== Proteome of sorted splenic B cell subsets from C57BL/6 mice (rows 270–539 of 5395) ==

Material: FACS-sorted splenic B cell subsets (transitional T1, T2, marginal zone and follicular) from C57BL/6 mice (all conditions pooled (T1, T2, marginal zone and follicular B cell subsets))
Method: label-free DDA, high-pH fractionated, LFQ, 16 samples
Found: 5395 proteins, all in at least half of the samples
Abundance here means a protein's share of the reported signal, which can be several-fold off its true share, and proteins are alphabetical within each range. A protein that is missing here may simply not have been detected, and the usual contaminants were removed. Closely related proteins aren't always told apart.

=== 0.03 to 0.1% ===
gene	protein
Acaa2	3-ketoacyl-CoA thiolase, mitochondrial
Acadl	Long-chain specific acyl-CoA dehydrogenase, mitochondrial
Acat1	Acetyl-CoA acetyltransferase, mitochondrial
Acly	ATP-citrate synthase
Aco1	Cytoplasmic aconitate hydratase
Adh5	Alcohol dehydrogenase class-3
Akap12	A-kinase anchor protein 12
Aldh9a1	4-trimethylaminobutyraldehyde dehydrogenase
Alyref	THO complex subunit 4
Anp32b	Acidic leucine-rich nuclear phosphoprotein 32 family member B
Ap1b1	AP-1 complex subunit beta-1
Api5	Apoptosis inhibitor 5
Arhgap17	Rho GTPase-activating protein 17
Arhgap25	Rho GTPase-activating protein 25
Arhgap45	Rho GTPase-activating protein 45
Atp2a2	Sarcoplasmic/endoplasmic reticulum calcium ATPase 2
Atp5f1c	ATP synthase F(1) complex subunit gamma, mitochondrial
Atp5pb	ATP synthase peripheral stalk subunit b, mitochondrial
Bank1	B-cell scaffold protein with ankyrin repeats
Baz1b	Tyrosine-protein kinase BAZ1B
Bcap31	B-cell receptor-associated protein 31
Bin1	Myc box-dependent-interacting protein 1
Blvrb	Flavin reductase (NADPH)
Cad	Multifunctional protein CAD
Capg	Macrophage-capping protein
Capn1	Calpain-1 catalytic subunit
Capza2	F-actin-capping protein subunit alpha-2
Cat	Catalase
Cbx1	Chromobox protein homolog 1
Ccar2	Cell cycle and apoptosis regulator protein 2
Cct6a	T-complex protein 1 subunit zeta
Cct7	T-complex protein 1 subunit eta
Cd180	CD180 antigen
Cd22	B-cell receptor CD22
Cdc5l	Cell division cycle 5-like protein
Cmpk1	UMP-CMP kinase
Cnn2	Calponin-2
Cnp	2',3'-cyclic-nucleotide 3'-phosphodiesterase
Copa	Coatomer subunit alpha
Copb1	Coatomer subunit beta
Coro7	Coronin-7
Cox4i1	Cytochrome c oxidase subunit 4 isoform 1, mitochondrial
Cox6b1	Cytochrome c oxidase subunit 6B1
Cox6c	Cytochrome c oxidase subunit 6C
Crip1	Cysteine-rich protein 1
Cybc1	Cytochrome b-245 chaperone 1
Cycs	Cytochrome c, somatic
Cyfip2	Cytoplasmic FMR1-interacting protein 2
Cyrib	CYFIP-related Rac1 interactor B
Dbnl	Drebrin-like protein
Dcps	m7GpppX diphosphatase
Ddb1	DNA damage-binding protein 1
Ddost	Dolichyl-diphosphooligosaccharide--protein glycosyltransferase 48 kDa subunit
Ddx1	ATP-dependent RNA helicase DDX1
Ddx17	Probable ATP-dependent RNA helicase DDX17
Ddx3x/D1Pas1	ATP-dependent RNA helicase DDX3X
Ddx46	Probable ATP-dependent RNA helicase DDX46
Dkc1	H/ACA ribonucleoprotein complex subunit DKC1
Dld	Dihydrolipoyl dehydrogenase, mitochondrial
Dnajc9	DnaJ homolog subfamily C member 9
Dnm2	Dynamin-2
Dock8	Dedicator of cytokinesis protein 8
Dpp3	Dipeptidyl peptidase 3
Dpysl2	Dihydropyrimidinase-related protein 2
Eef1d	Elongation factor 1-delta
Ehd1	EH domain-containing protein 1
Eif2s3x	Eukaryotic translation initiation factor 2 subunit 3, X-linked
Eif3b	Eukaryotic translation initiation factor 3 subunit B
Elavl1	ELAV-like protein 1
Elmo1	Engulfment and cell motility protein 1
Eml4	Echinoderm microtubule-associated protein-like 4
Ephx1	Epoxide hydrolase 1
Eprs1	Bifunctional glutamate/proline--tRNA ligase
Esd	S-formylglutathione hydrolase
Etfa	Electron transfer flavoprotein subunit alpha, mitochondrial
Etfb	Electron transfer flavoprotein subunit beta
Ewsr1	RNA-binding protein EWS
Fcrla	Fc receptor-like A
Fh	Fumarate hydratase, mitochondrial
Fkbp4	Peptidyl-prolyl cis-trans isomerase FKBP4
Fmnl1	Formin-like protein 1
Fubp1	Far upstream element-binding protein 1
Gimap4	GTPase IMAP family member 4
Glyr1	Cytokine-like nuclear factor N-PAC
Gnb2	Guanine nucleotide-binding protein G(I)/G(S)/G(T) subunit beta-2
Gpd1l	Glycerol-3-phosphate dehydrogenase 1-like protein
Gpi	Glucose-6-phosphate isomerase
Gpx1	Glutathione peroxidase 1
Grb2	Growth factor receptor-bound protein 2
H2-K1	H-2 class I histocompatibility antigen, K-B alpha chain
Hadhb	Trifunctional enzyme subunit beta, mitochondrial
Hdac1	Histone deacetylase 1
Hmga1	High mobility group protein HMG-I/HMG-Y
Hnrnpul1	Heterogeneous nuclear ribonucleoprotein U-like protein 1
Hyou1	Hypoxia up-regulated protein 1
Idh3a	Isocitrate dehydrogenase [NAD] subunit alpha, mitochondrial
Ikzf3	Zinc finger protein Aiolos
Ilf2	Interleukin enhancer-binding factor 2
Ilf3	Interleukin enhancer-binding factor 3
Immt	MICOS complex subunit Mic60
Impa1	Inositol monophosphatase 1
Itpr3	Inositol 1,4,5-trisphosphate-gated calcium channel ITPR3
Kpnb1	Importin subunit beta-1
Lmnb2	Lamin-B2
Lrpprc	Leucine-rich PPR motif-containing protein, mitochondrial
Luc7l2	Putative RNA-binding protein Luc7-like 2
Magoh/Magohb	Protein mago nashi homolog
Mcm3	DNA replication licensing factor MCM3
Mecp2	Methyl-CpG-binding protein 2
Ms4a1	B-lymphocyte antigen CD20
Mta2	Metastasis-associated protein MTA2
Mthfd1	C-1-tetrahydrofolate synthase, cytoplasmic
Myl12b	Myosin regulatory light chain 12B
Myo1c	Unconventional myosin-Ic
Naca	Nascent polypeptide-associated complex subunit alpha, muscle-specific form
Nap1l1	Nucleosome assembly protein 1-like 1
Nckap1l	Nck-associated protein 1-like
Ndufs1	NADH-ubiquinone oxidoreductase 75 kDa subunit, mitochondrial
Nme2	Nucleoside diphosphate kinase B
Nsf	Vesicle-fusing ATPase
Nsfl1c	NSFL1 cofactor p47
Nudt21	Cleavage and polyadenylation specificity factor subunit 5
Ogdh	2-oxoglutarate dehydrogenase complex component E1
Pa2g4	Proliferation-associated protein 2G4
Pak2	Serine/threonine-protein kinase PAK 2
Pcbp1	Poly(rC)-binding protein 1
Pcbp2	Poly(rC)-binding protein 2
Pdcd6ip	Programmed cell death 6-interacting protein
Pds5a	Sister chromatid cohesion protein PDS5 homolog A
Pds5b	Sister chromatid cohesion protein PDS5 homolog B
Pebp1	Phosphatidylethanolamine-binding protein 1
Pfas	Phosphoribosylformylglycinamidine synthase
Pgam1	Phosphoglycerate mutase 1
Pgd	6-phosphogluconate dehydrogenase, decarboxylating
Phgdh	D-3-phosphoglycerate dehydrogenase
Pitpna	Phosphatidylinositol transfer protein alpha isoform
Pnp	Purine nucleoside phosphorylase
Polr2a	DNA-directed RNA polymerase II subunit RPB1
Polr2b	DNA-directed RNA polymerase II subunit RPB2
Ppib	Peptidyl-prolyl cis-trans isomerase B
Prdx2	Peroxiredoxin-2
Prdx5	Peroxiredoxin-5, mitochondrial
Prdx6	Peroxiredoxin-6
Prep	Prolyl endopeptidase
Prmt1	Protein arginine N-methyltransferase 1
Prps2	Ribose-phosphate pyrophosphokinase 2
Psip1	PC4 and SFRS1-interacting protein
Psma1	Proteasome subunit alpha type-1
Psma2	Proteasome subunit alpha type-2
Psma3	Proteasome subunit alpha type-3
Psma4	Proteasome subunit alpha type-4
Psma6	Proteasome subunit alpha type-6
Psma7	Proteasome subunit alpha type-7
Psmb10	Proteasome subunit beta type-10
Psmc2	26S proteasome regulatory subunit 7
Psmc5	26S proteasome regulatory subunit 8
Psmd1	26S proteasome non-ATPase regulatory subunit 1
Psmd11	26S proteasome non-ATPase regulatory subunit 11
Psmd2	26S proteasome non-ATPase regulatory subunit 2
Psmd3	26S proteasome non-ATPase regulatory subunit 3
Psme2	Proteasome activator complex subunit 2
Ptk2b	Protein-tyrosine kinase 2-beta
Puf60	Poly(U)-binding-splicing factor PUF60
Rab11b	Ras-related protein Rab-11B
Rab5c	Ras-related protein Rab-5C
Rab7a	Ras-related protein Rab-7a
Raly	RNA-binding protein Raly
Ranbp2	E3 SUMO-protein ligase RanBP2
Rap1b	Ras-related protein Rap-1b
Rars1	Arginine--tRNA ligase, cytoplasmic
Raver1	Ribonucleoprotein PTB-binding 1
Rhog	Rho-related GTP-binding protein RhoG
Rnh1	Ribonuclease inhibitor
Rpl10/Rpl10l	Large ribosomal subunit protein uL16
Rpl11	Large ribosomal subunit protein uL5
Rpl12	Large ribosomal subunit protein uL11
Rpl13	Large ribosomal subunit protein eL13
Rpl13a	Large ribosomal subunit protein uL13
Rpl14	Large ribosomal subunit protein eL14
Rpl18a	Large ribosomal subunit protein eL20
Rpl21	Large ribosomal subunit protein eL21
Rpl22	Large ribosomal subunit protein eL22
Rpl23	Large ribosomal subunit protein uL14
Rpl23a	Large ribosomal subunit protein uL23
Rpl26	Large ribosomal subunit protein uL24
Rpl27	Large ribosomal subunit protein eL27
Rpl30	Large ribosomal subunit protein eL30
Rpl34	Large ribosomal subunit protein eL34
Rpl35a	Large ribosomal subunit protein eL33
Rpl5	Large ribosomal subunit protein uL18
Rpl7a	Large ribosomal subunit protein eL8
Rpl8	Large ribosomal subunit protein uL2
Rpl9	Large ribosomal subunit protein uL6
Rpn2	Dolichyl-diphosphooligosaccharide--protein glycosyltransferase subunit 2
Rps10	Small ribosomal subunit protein eS10
Rps12	Small ribosomal subunit protein eS12
Rps14	Small ribosomal subunit protein uS11
Rps15a	Small ribosomal subunit protein uS8
Rps19	Small ribosomal subunit protein eS19
Rps23	Small ribosomal subunit protein uS12
Rps25	Small ribosomal subunit protein eS25
Rps26	Small ribosomal subunit protein eS26
Rps5	Small ribosomal subunit protein uS7
Rtcb	RNA-splicing ligase RtcB homolog
Ruvbl1	RuvB-like 1
Ruvbl2	RuvB-like 2
Sae1	SUMO-activating enzyme subunit 1
Sart3	Spliceosome associated factor 3, U4/U6 recycling protein
Sdha	Succinate dehydrogenase [ubiquinone] flavoprotein subunit, mitochondrial
Septin1	Septin-1
Set	Protein SET
Sf3a3	Splicing factor 3A subunit 3
Sf3b2	Splicing factor 3B subunit 2
Sfn	14-3-3 protein sigma
Shmt2	Serine hydroxymethyltransferase, mitochondrial
Slc25a11	Mitochondrial 2-oxoglutarate/malate carrier protein
Slc25a12	Electrogenic aspartate/glutamate antiporter SLC25A12, mitochondrial
Smarca4	SWI/SNF-related matrix-associated actin-dependent regulator of chromatin subfamily A member 4
Smarcc1	SWI/SNF complex subunit SMARCC1
Smarcc2	SWI/SNF complex subunit SMARCC2
Snd1	Staphylococcal nuclease domain-containing protein 1
Snrnp70	U1 small nuclear ribonucleoprotein 70 kDa
Snrpa	U1 small nuclear ribonucleoprotein A
Snrpb/Snrpn	Small nuclear ribonucleoprotein-associated protein B
Snrpd3	Small nuclear ribonucleoprotein Sm D3
Snu13	NHP2-like protein 1
Snx5	Sorting nexin-5
Sp110	Sp110 nuclear body protein
Srrm2	Serine/arginine repetitive matrix protein 2
Srrt	Serrate RNA effector molecule homolog
Srsf3	Serine/arginine-rich splicing factor 3
Ssrp1	FACT complex subunit SSRP1
St13	Hsc70-interacting protein
Stat1	Signal transducer and activator of transcription 1
Stk10	Serine/threonine-protein kinase 10
Stk4	Serine/threonine-protein kinase 4
Sub1	Activated RNA polymerase II transcriptional coactivator p15
Sun2	SUN domain-containing protein 2
Supt16h	FACT complex subunit SPT16
Supt5h	Transcription elongation factor SPT5
Syncrip	Heterogeneous nuclear ribonucleoprotein Q
Tagln2	Transgelin-2
Tapbp	Tapasin
Tcea1	Transcription elongation factor A protein 1
Tcerg1	Transcription elongation regulator 1
Top1	DNA topoisomerase 1
Tor1aip1	Torsin-1A-interacting protein 1
Tpm4	Tropomyosin alpha-4 chain
Tpt1	Translationally-controlled tumor protein
Tsn	Translin
Tubb5	Tubulin beta-5 chain
Twf2	Twinfilin-2
Txn	Thioredoxin
U2af2	Splicing factor U2AF 65 kDa subunit
Uba2	SUMO-activating enzyme subunit 2
Ube2i	SUMO-conjugating enzyme UBC9
Ube2n	Ubiquitin-conjugating enzyme E2 N
Ubtf	Nucleolar transcription factor 1
Uqcrc1	Cytochrome b-c1 complex subunit 1, mitochondrial
Uqcrc2	Cytochrome b-c1 complex subunit 2, mitochondrial
Usp5	Ubiquitin carboxyl-terminal hydrolase 5
Usp7	Ubiquitin carboxyl-terminal hydrolase 7
Vapa	Vesicle-associated membrane protein-associated protein A
Vasp	Vasodilator-stimulated phosphoprotein
Vav1	Proto-oncogene vav
Vdac1	Non-selective voltage-gated ion channel VDAC1
Xpo1	Exportin-1
Xrn2	5'-3' exoribonuclease 2
Ywhag	14-3-3 protein gamma
Zc3h7b	Zinc finger CCCH type containing 7B